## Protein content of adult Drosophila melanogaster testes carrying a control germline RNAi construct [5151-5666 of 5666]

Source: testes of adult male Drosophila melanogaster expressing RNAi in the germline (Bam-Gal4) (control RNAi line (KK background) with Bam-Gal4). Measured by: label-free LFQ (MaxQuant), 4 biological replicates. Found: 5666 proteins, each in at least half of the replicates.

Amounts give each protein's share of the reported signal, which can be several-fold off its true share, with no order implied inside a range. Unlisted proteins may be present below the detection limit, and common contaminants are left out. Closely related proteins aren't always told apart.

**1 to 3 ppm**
Palmitoyltransferase (A0A0B4LF00); ATP-binding cassette sub-family D member 1 (Abcd1); Anastral spindle 2, isoform A (ana2); RE46159p (anon-WO0107627.3); Arginine and glutamate-rich protein 1 (Arglu1); RNA polymerase II-associated factor 1 homolog (atms); Brahma-associated protein of 60 kDa (Bap60); Uncharacterized protein, isoform D (BcDNA:GH11984); Biogenesis of lysosome-related organelles complex 1 subunit 1 (Blos1); Borealin (borr); HDC04000 (BP1066); Calcium-dependent secretion activator (Cadps); Protein catecholamines up (Catsup); Centrocortin, isoform A (Cen); Succinate dehydrogenase assembly factor 2-B, mitochondrial (CG12895); O-phosphoseryl-tRNA(Sec) selenium transferase (CG1427-RC); eEF1A lysine and N-terminal methyltransferase homolog (CG2614); Zinc finger TRAF-type-containing protein 1 homolog (CG32486); Mini-chromosome maintenance complex-binding protein (CG3430); GEO02514p1 (CG43072-RA); Probable trafficking protein particle complex subunit 13 homolog (CG4953); GH03748p2 (CG9216); PP2C-like domain-containing protein CG9801 (CG9801); Cleavage and polyadenylation specificity factor subunit 4 (Clp); Cap-specific mRNA (nucleoside-2'-O-)-methyltransferase 1 (Cmtr1).
2-methoxy-6-polyprenyl-1,4-benzoquinol methylase, mitochondrial (Coq5); Complexin (cpx); Nocturnin (cu); Dihydrofolate reductase (Dhfr); LD20383p (Dmel\CG10013); G patch domain-containing protein 11 (Dmel\CG10053); GEO10185p1 (Dmel\CG11666); RE23632p (Dmel\CG12746); AT03755p (Dmel\CG13004); LP02089p (Dmel\CG13385); Uncharacterized protein, isoform A (Dmel\CG1344); IP04268p (Dmel\CG13838); IQ motif and ubiquitin-like domain-containing protein (Dmel\CG13855); FI08413p (Dmel\CG13989); GEO12096p1 (Dmel\CG14384); RE67859p (Dmel\CG14450); RE29678p (Dmel\CG14572); LD39211p (Dmel\CG14764); Cilia- and flagella-associated protein 91 (Dmel\CG15143); pyridoxal 5'-phosphate synthase (Dmel\CG15343); GEO11163p1 (Dmel\CG15432); RE34668p (Dmel\CG15611); SKP1 component POZ domain-containing protein (Dmel\CG15800); CWH43-like N-terminal domain-containing protein (Dmel\CG15880); GEO12026p1 (Dmel\CG15882).
Histidine protein methyltransferase 1 homolog (Dmel\CG17219); peptidyl-tRNA hydrolase (Dmel\CG17327); BPTI/Kunitz inhibitor domain-containing protein (Dmel\CG17380); AT10048p (Dmel\CG31406); MADF domain-containing protein (Dmel\CG31627); Activator of basal transcription 1 (Dmel\CG32706); Anaphase-promoting complex subunit 13 (Dmel\CG33981); Peroxisomal leader peptide-processing protease (Dmel\CG3589); GH03748p1 (Dmel\CG42353); GH02741p3 (Dmel\CG42380); SCP domain-containing protein (Dmel\CG42564); Uncharacterized protein (Dmel\CG44158); LD27322p (Dmel\CG6005); RE03989p (Dmel\CG6830); Uncharacterized protein, isoform B (Dmel\CG7203); Uncharacterized protein, isoform A (Dmel\CG7329); Inhibitor of growth protein (Dmel\CG7379); AT07710p (Dmel\CG7910); MIP21552p (Dmel\CG8197); Uncharacterized protein (Dmel\CG8516); Uncharacterized protein, isoform D (Dmel\CG9636); Mitochondrial coenzyme A transporter SLC25A42 (DPCoAC); Aquaporin (Drip); LD47995p (dSLC5A3); Cilium assembly protein DZIP1L (DZIP1).
Amino acid transporter (Eaat1); Protein ecdysoneless (ecd); EG:BACR42I17.12 protein (EG:BACR42I17.12); Entomoglyceroporin 4, isoform A (Eglp4); Equilibrative nucleoside transporter 1, isoform A (Ent1); GH21666p (Erasp); Fas-associated death domain protein (Fadd); CBY1-interacting BAR domain-containing protein homolog (Fam92); RE23541p (FBgn 31395); Factor interacting with poly(A) polymerase 1 (Fip1); FI23980p1 (Gpkow); Glutathione peroxidase (Gpxl); Poly(A) polymerase (hrg); Inhibitor of nuclear factor kappa-B kinase subunit beta (IKKbeta); LIM domain-containing protein jub (jub); Carbohydrate kinase PfkB domain-containing protein (Khkl1); GEO11246p1 (LD45253); AT31531p (Liprin-beta); Alpha-mannosidase (LManV); LD30467p (M1BP); Myosin-7a binding protein, isoform M (M7BP); M9PAY1; LD02709p (Map60); Protein MBD-R2 (MBD-R2); Serine/threonine-protein kinase PAK mbt (mbt).
DNA replication licensing factor Mcm6 (Mcm6); Mediator of RNA polymerase II transcription subunit 10 (MED10); Mediator of RNA polymerase II transcription subunit 17 (MED17); Mediator of RNA polymerase II transcription subunit 30 (MED30); Mediator of RNA polymerase II transcription subunit 4 (MED4); GEO07784p1 (Mpp6); AT10158p (mri); Metastasis-associated protein MTA3 (MTA1-like); NAD(+) kinase (Nadk1b); histone acetyltransferase (nej); Neprilysin-2 (Nep2); Neprilysin-like 18 (Nepl18); Nucleolar complex protein 1 (Noc1); Nuclear export factor 4 (nxf4); Adaptor protein complex AP-3 small chain sigma3 (or); Oo18 RNA-binding protein, isoform B (orb); Lysophospholipid acyltransferase 6 (oys); GEO08286p1 (Pa1); GEO05078p1 (Paip2); E3 ubiquitin-protein ligase parkin (park); LD40504p (PQBP1); Regulatory protein zeste (prod); Tyrosine-protein phosphatase (Ptpmeg); CCR4-NOT transcription complex subunit 9 (Rcd-1); Neurobeachin (rg).
Ribonucleoside-diphosphate reductase subunit M2 (RnrS); Protein rogdi (rogdi); RNA helicase (Rs1); Cell cycle negative regulator roughex (rux); Phospholipid scramblase (scramb2); Histone-lysine N-methyltransferase SETD1 (Set1); Seminal fluid protein 24C1 (Sfp24C1); Trafficking protein particle complex subunit 10 (SIDL); GTPase-activating protein skywalker (sky); GH15472p (Slc25A46a); LD37241p (slif); Kelch domain-containing protein 10 homolog (slim); Syntaxin 16 (Syx16); Transcription initiation factor TFIID subunit 12 (Taf12L); FI10923p (Tes87); Thymidylate kinase (TMPK); Troponin C at 25D, isoform B (TpnC25D); LD23779p (Tsc1); Polyglutamylase complex subunit TTLL1 (TTLL1A); Uricase (Uro); Ubiquitin carboxyl-terminal hydrolase 12/46 homolog (Usp12-46); Vacuolar protein sorting-associated protein 53 homolog (Vps53); Probable dolichyl pyrophosphate Glc1Man9GlcNAc2 alpha-1,3-glucosyltransferase (xit); Vitellogenin-2 (Yp2); LD06023 isoform (Zyx).

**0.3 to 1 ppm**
LD47264p (141233_at); Arylalkylamine N-acetyltransferase-like 2 (AANATL2); abo; Acyl-CoA binding protein 5 (Acbp5); Actin, indirect flight muscle (Act88F); Adenosine deaminase-like protein (Ada); Dol-P-Glc:Glc(2)Man(9)GlcNAc(2)-PP-Dol alpha-1,2-glucosyltransferase (Alg10); Alpha-1,2-mannosyltransferase Alg9 (Alg9); alkaline phosphatase (Alp12); Importin subunit alpha (alphaKap4); Trypsin alpha (alphaTry/CG30031/gammaTry/…); Protein anachronism (ana); BPTI/Kunitz inhibitor domain-containing protein (anon-AE003623.1); LD21662p (anon-WO0172774.118); Anaphase-promoting complex subunit 4 (APC4); Polycomb group protein Asx (Asx); Ada2a-containing complex component 3, isoform B (Atac3); Atilla, isoform B (atilla); Acyl-coenzyme A oxidase (B7Z028).
B9 domain-containing protein 1 (B9d1); AT18988p (BcDNA:AT18988); beta-mannosidase (beta-Man); BG642167 (BG642167); Very long-chain-fatty-acid--CoA ligase bubblegum (bgm); Blown fuse, isoform A (blow); Boilerman (boil); Elongation of very long chain fatty acids protein (bond); Regulator of MON1-CCZ1 complex (Bulli); Bystin (bys); Protein CWC15 homolog (c12.1); Peripheral plasma membrane protein CASK (CASK); Nuclear cap-binding protein subunit 1 (Cbp80); Cyclin-dependent kinase 12 (Cdk12); Peptidyl-prolyl cis-trans isomerase (cg11777); LD33178p (CG12258); Uncharacterized protein, isoform G (CG12649); procollagen-proline 4-dioxygenase (CG13382); IP04672p (CG13513).
FI01822p (CG13657); LD20162p (CG13770); Probable methyltransferase-like protein 15 homolog (CG14683); LD23009p (CG15447); Uncharacterized protein (CG15662); FI08006p (CG17375-RA); Phosphotriesterase-related protein (CG18473); Serine/threonine-protein phosphatase 2A activator (CG2104-RA); Uncharacterized protein, isoform E (CG30347); GDT1 family protein (CG31303); Glycosyltransferase 25 family member (CG31915); FHIP family protein CG3558 (CG3558); Nitric oxide synthase-interacting protein homolog (CG6179); procollagen-proline 4-dioxygenase (CG7553); SD20656p (CG9561); Zinc finger protein chinmo (chinmo); Chloride channel protein (ClC-c); Corona (cona); Cuticular protein 66Cb (Cpr66Cb).
UPAR/Ly6 domain-containing protein crim (crim); crn; UPAR/Ly6 domain-containing protein crok (crok); Protein croquemort (crq); IP12247p (CT41369); Cyclin-T (CycT); Probable cytochrome P450 4s3 (Cyp4s3); Mitochondrial inner membrane protease subunit 1 (D5A7R5); Protein daughterless (da); Distal antenna-young, isoform A (dany); DEAD box protein 21E2 (Dbp21E2); Caspase-1 (Dcp-1); Degringolade, isoform D (dgrn); Dicarboxylate carrier 3, isoform A (Dic3); GH05836p (Dmel\CG10139); Uncharacterized protein, isoform A (Dmel\CG10283); Uncharacterized protein, isoform B (Dmel\CG10801); RE12410p (Dmel\CG10911); IP10415p (Dmel\CG10931).
GH12965p (Dmel\CG11127); Uncharacterized protein, isoform B (Dmel\CG11180); RE53401p (Dmel\CG1142); Uncharacterized protein, isoform A (Dmel\CG11588); LD16635p (Dmel\CG11927); LP01149p (Dmel\CG12237); non-specific serine/threonine protein kinase (Dmel\CG1227); FI08056p (Dmel\CG12307); Glycerol kinase 5 (Dmel\CG1271); GEO07195p1 (Dmel\CG13117); Aladin (Dmel\CG13137); RING-type E3 ubiquitin transferase (Dmel\CG1317); GEO12050p1 (Dmel\CG13171); Iron-sulfur cluster assembly 2 homolog, mitochondrial (Dmel\CG13623); Uncharacterized protein, isoform C (Dmel\CG13627); MIP16618p (Dmel\CG14190); Regulatory protein zeste (Dmel\CG14352); Reelin domain-containing protein (Dmel\CG14515); IP09281p (Dmel\CG14556).
RH09039p (Dmel\CG14591); FI19868p1 (Dmel\CG14971); CG1503-PA (Dmel\CG1503); GEO11840p1 (Dmel\CG15147); AT19250p (Dmel\CG15435); procollagen-proline 4-dioxygenase (Dmel\CG15539); IP04645p (Dmel\CG15705); FI05221p (Dmel\CG15814); IP15312p (Dmel\CG1674); GEO11131p1 (Dmel\CG17650); LD18367p (Dmel\CG18542); CG2124 (Dmel\CG2124); AT19485p (Dmel\CG2887); PHD and RING finger domain-containing protein 1 (Dmel\CG2926); Serine/threonine-protein kinase RIO3 (Dmel\CG3008); GEO08456p1 (Dmel\CG30373); Uncharacterized protein (Dmel\CG30472); RE43153p (Dmel\CG3097); CHK kinase-like domain-containing protein (Dmel\CG31380).
GEO08323p1 (Dmel\CG31676); Uncharacterized protein, isoform D (Dmel\CG32106); AT13484p (Dmel\CG32161); DUF4729 domain-containing protein (Dmel\CG32651); Deoxyribonuclease TATDN1 (Dmel\CG3308); Uncharacterized protein (Dmel\CG33310); RRM domain-containing protein (Dmel\CG3335); GEO02656p1 (Dmel\CG33493); GEO11065p1 (Dmel\CG34301); FI01540p (Dmel\CG3594); Uncharacterized protein (Dmel\CG3698); LD02310p (Dmel\CG4080); HDC01517 (Dmel\CG42710); MIP22363p (Dmel\CG43168); Uncharacterized protein, isoform A (Dmel\CG43750); Uncharacterized protein (Dmel\CG43843); Uncharacterized protein (Dmel\CG44088); Uncharacterized protein (Dmel\CG44403); Acyl-coenzyme A oxidase (Dmel\CG4586).
LD36772p (Dmel\CG4612); Uncharacterized protein (Dmel\CG4661); Uncharacterized protein, isoform B (Dmel\CG4880); Mitochondrial inner membrane protease ATP23 (Dmel\CG5131); RE49565p (Dmel\CG5500); RE23381p (Dmel\CG5541); Uncharacterized protein, isoform B (Dmel\CG5664); Uncharacterized protein (Dmel\CG6481); Uncharacterized protein, isoform B (Dmel\CG6761); LD10434p (Dmel\CG6769); GH25848p (Dmel\CG6931); Amidase domain-containing protein (Dmel\CG7900); Uncharacterized protein, isoform C (Dmel\CG8079); LD38554p (Dmel\CG8180); RE38146p (Dmel\CG8323); LD30408p (Dmel\CG8617); CG8675-PA (Dmel\CG8675); GH26015p (Dmel\CG8888); Trafficking protein particle complex subunit 2-like protein (Dmel\CG9067).
Uncharacterized protein, isoform A (Dmel\CG9304); GEO08445p1 (Dmel\CG9686); Uncharacterized protein, isoform A (Dmel\CG9997); ADP-ribosylation factor-like protein 3 (dnd); non-specific serine/threonine protein kinase (dop); DNA replication licensing factor MCM4 (dpa); Caspase Dronc (Dronc); LD05576p (Dus4); Enhancer of yellow 2b transcription factor (e(y)2b); ENL/AF9-related, isoform A (ear); alpha-1,2-Mannosidase (Edem1); alpha-1,2-Mannosidase (Edem2); BcDNA.LD23181 (EDTP); Uncharacterized protein, isoform C (elF-4A); Pre-mRNA-splicing factor syf1 homolog (fand); FI05230p (FBXL8); Homeotic protein female sterile (fs(1)h); Alpha-(1,6)-fucosyltransferase (FucT6); MIP18 family protein galla-1 (galla-1).
GST-containing FLYWCH zinc-finger protein (gfzf); NFX1-type zinc finger-containing protein 1 (GH20028p); Glycine N-methyltransferase (Gnmt); G protein-coupled receptor kinase 1 (Gprk1); Rho GTPase-activating protein Graf (Graf); General transcription and DNA repair factor IIH helicase/translocase subunit XPB (hay); GH10642p (hebe); UbiA prenyltransferase domain-containing protein 1 homolog (heix); Helicase 89B, isoform B (Hel89B); Tyrosine-protein kinase hopscotch (hop); Chitinase-like protein Idgf5 (Idgf5); Integrator complex subunit 3 (IntS3); Kinase (IP3K2); Josephin-like protein (Josd); Kelch-like protein diablo (KLHL18); Serine/threonine-protein kinase par-1 (KP78b); RNA-binding protein pno1 (l(1)G0004); FI05332p (l(3)72Dn); Lariat debranching enzyme (ldbr).
Lipid droplet defective, isoform D (ldd); Alpha-mannosidase (LManVI); Vacuolar-sorting protein SNF8 (lsn); Protein LST8 homolog (Lst8); DNA replication licensing factor Mcm3 (Mcm3); DNA replication licensing factor Mcm7 (Mcm7); Calcium uniporter protein, mitochondrial (MCU); Mediator of RNA polymerase II transcription subunit 19 (MED19); Mitogen-activated protein kinase kinase kinase 4 (Mekk1); tRNA (guanine-N(7)-)-methyltransferase (Mettl1); Morpheyus, isoform A (mey); Alpha-1,3-mannosyl-glycoprotein 2-beta-N-acetylglucosaminyltransferase (Mgat1); Mitoguardin (Miga); GATOR2 complex protein Mio (mio); Mis12 (Mis12); RING-type E3 ubiquitin transferase (Mkrn1); Matrix metalloproteinase 1, isoform J (Mmp1); Protein movement modulator (Motor); LD18447p (mRF1).
MrgBP; General transcription factor IIH subunit 4 (mrn); NADH-ubiquinone oxidoreductase chain 4 (mt:ND4); RE18748p (Mterf4); Transcription termination factor 5, mitochondrial (mTerf5); Transcription termination factor, mitochondrial (mTTF); Nedd4 family interacting protein (Ndfip); FI07649p (Nepl15); Neprilysin-like 19 (Nepl19); Uncharacterized protein, isoform A (NEST:bs01d08); Sodium/hydrogen exchanger (Nhe1); Ubiquitin-protein ligase E3B (NM_140022.1); Ribosomal RNA processing protein 1 homolog (Nnp-1); Nucleolar complex protein 2 (Noc2); CCR4-NOT transcription complex subunit 10 (Not10); Uncharacterized protein, isoform A (NP_649372); Nucleolar GTP-binding protein 2 (Ns2); Transporter (Ntl); Nucleoporin Nup188 (Nup188).
LD43683p (obst-A); Orion, isoform B (orion); Trithorax group protein osa (osa); Adenosine 3'-phospho 5'-phosphosulfate transporter 2 (Papst2); Dual 3',5'-cyclic-AMP and -GMP phosphodiesterase 11 (Pde11); IP05962p (Pdrg1); Phosphoenolpyruvate carboxykinase [GTP] (Pepck1); Peroxin 11 (Pex11ab); Polypeptide N-acetylgalactosaminyltransferase 1 (Pgant1); Putative polypeptide N-acetylgalactosaminyltransferase 10 (pgant10); Peptidoglycan-recognition protein SA (PGRP-SA); PHD finger-like domain-containing protein 5A (Phf5a); Phosphatidylinositol-glycan biosynthesis class W protein (PIG-Wa); Phosphatidylinositol-specific phospholipase C X domain containing, isoform A (PLCXD); Protein pellino (Pli); Pinin, isoform A (Pnn); Phosphatase 1 nuclear targeting subunit, isoform A (PNUTS); Uncharacterized protein, isoform D (Polr1G); RNA polymerase III subunit E, isoform C (Polr3E).
DNA-directed RNA polymerase III subunit (Polr3G); Serine/threonine-protein phosphatase (Pp1-Y2); Serine/threonine-protein phosphatase PP-Y (PpY-55A); Probable cGMP 3',5'-cyclic phosphodiesterase subunit delta (PrBP); Proteasome subunit beta type (Prosbeta4R1); Pre-mRNA-processing factor 6 (Prp6); 28S rRNA (uridine-N(3))-methyltransferase (ptch); Putative tRNA pseudouridine synthase Pus10 (Pus10); Polychaetoid, isoform A (pyd); Oxysterol-binding protein (Q9W1D9); Sulfhydryl oxidase (Qsox2); Rab21, isoform A (Rab21); GTPase-activating protein RacGAP84C (RacGAP84C); Rap GTPase activating protein 1, isoform E (RapGAP1); Retinoblastoma family protein (Rbf); Protein CREBRF homolog (REPTOR); Rlb1 (Rlb1); mRNA cap guanine-N(7) methyltransferase (Rnmt); RING-box protein 2 (Roc2).
Relative of woc, isoform C (row); IP16805p (RpL7-like); Protein sidekick (sdk); Actin-histidine N-methyltransferase (Setd3); Polycomb protein Sfmbt (Sfmbt); Seminal fluid protein 24F (Sfp24F); Solute carrier family 25 protein Shawn (Shawn); monoamine oxidase (shps); FI07225p (Ski6); GH19970p (SLC5A11); Mothers against decapentaplegic homolog (Smox); Serine protease 7 (Sp7); Spc105-related, isoform A (Spc105R); Spaetzle-processing enzyme (SPE); Probable ATP-dependent RNA helicase spindle-E (spn-E); Serine protease inhibitor 27A (Spn27A); Small VCP interacting protein, isoform A (Svip); AT16075p (swif); GH06387p (Syx17).
Pleiotropic regulator 1 (Tango4); LD45906p (temp); FI07663p (tex); Transcription initiation factor IIA subunit 2-2 (TfIIA-S-2); RE45537p (Tgi); Eukaryotic translation initiation factor 4E-binding protein (Thor); non-specific serine/threonine protein kinase (Tlk); RT06796p1 (tomb); Protein Turandot X (TotX); Mitochondrial thiamine pyrophosphate carrier (Tpc1); Trehalose transporter 1 (Tret1); GH27479p (Tsp); Tetraspanin (Tsp96F); Carnosine N-methyltransferase unmet (unmet); AT09333p (uno); UDP-glucuronic acid decarboxylase 1 (Uxs); HL02234p (Vajk3); LD26477p (Vostok); Vacuolar protein sorting-associated protein 16B (Vps16B).
FI17308p1 (Vti1b); DDB1- and CUL4-associated factor 7 (wap); Translation factor waclaw, mitochondrial (waw); LD24014p (Wdr33); Putative phosphatidate phosphatase (wun); LD25916p (XRCC4); L-dopachrome tautomerase yellow-f2 (yellow-f2); Protein yippee (Ype); YTH domain-containing protein 1 (Ythdc1); Palmitoyltransferase ZDHHC8 (Zdhhc8).

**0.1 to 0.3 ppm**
ACP53C14C (Acp53C14c); carboxylesterase (alpha-Est1); RH54371p (BEST:GH10831); Chorion transcription factor Cf2 (Cf2); RE08932p (CG11740); UPF0184 protein CG14818 (CG14818); GH15549p (CG1809); RRM domain-containing protein (CG18656); Uncharacterized protein, isoform D (CG6043).
COX assembly mitochondrial protein (CG9288); Probable ATP-dependent RNA helicase Dbp73D (Dbp73D); Sperm-specific protein Don juan (dj); Dorsal interacting protein 1, isoform A (Dlip1); Small G protein signaling modulator 3 (Dmel\CG12241); FI21110p1 (Dmel\CG15747); LD36945p (Dmel\CG16812); GH10882p (Dmel\CG17564); RCC1-like domain-containing protein (Dmel\CG3862).
Uncharacterized protein, isoform A (Dmel\CG42692); Aminoacylase-1 (Dmel\CG6465); CG7409 (Dmel\CG7409); Diphthamide biosynthesis 4, isoform A (Dph4); Uncharacterized protein (gi21430910); Gk; Protein gone early (goe); Serine protease Hayan (Hayan); Heat shock protein cognate 20 (Hsc20).
GH17155p (Mettl9); MICOS complex subunit MIC10 (Mic10a); IP18013p (NEST:bs29g03); Out at first protein (oaf); Polypeptide N-acetylgalactosaminyltransferase 3 (Pgant3); DNA-directed RNA polymerases I and III subunit RPAC2 (Polr1D); DNA-directed RNA polymerase II subunit RPB11 (Polr2J); FI07418p (Rab39); Ras-related protein Rac2 (Rac2).
Serine/threonine-protein kinase RIO2 (RIOK2); DNA-directed RNA polymerase subunit (RpI12); Serpin 42Db, isoform D (Spn42Db); Stellate protein CG33239/CG33241 (Ste:CG33239/Ste:CG33247/Ste:CG33237/…); Transcription initiation factor TFIID subunit 6 (Taf6); Threonylcarbamoyl-AMP synthase (Tcs1); Ubiquitin thioesterase trabid (trbd); AT19138p (Triap2); Tetratricopeptide repeat protein 19 homolog, mitochondrial (Ttc19).
Protein tramtrack, beta isoform (ttk); Transcription factor BTF3 (uncNacbeta).

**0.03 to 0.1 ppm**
Alanine--tRNA ligase, mitochondrial (AlaRS-m); Fatty acyl-CoA reductase (CG32919); U3 small nucleolar RNA-associated protein 15 homolog (Dmel\CG3071); AT09846p1 (Dmel\CG34177); Splicing factor ESS-2 homolog (Es2).